CHLRE_02g143050v5 Uncharacterized protein in Chlamydomonas reinhardtii

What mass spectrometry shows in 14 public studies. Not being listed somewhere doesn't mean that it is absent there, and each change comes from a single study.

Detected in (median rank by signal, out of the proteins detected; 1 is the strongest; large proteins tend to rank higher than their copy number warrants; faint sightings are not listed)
- cultured cells [no. 230 of 2600 (12 studies, middle half 76 to 280)]

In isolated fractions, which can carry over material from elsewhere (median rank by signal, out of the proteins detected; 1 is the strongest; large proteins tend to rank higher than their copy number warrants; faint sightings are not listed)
- cultured cells, thylakoids [no. 140 of 2200 (1 study)]
- cultured cells, nucleus [no. 100 of 460 (1 study)]

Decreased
- very low CO2 (24 h) vs high CO2, in wild type [Chlamydomonas reinhardtii CC-4349 cells grown photoautotrophically]: 1.5x (n=6)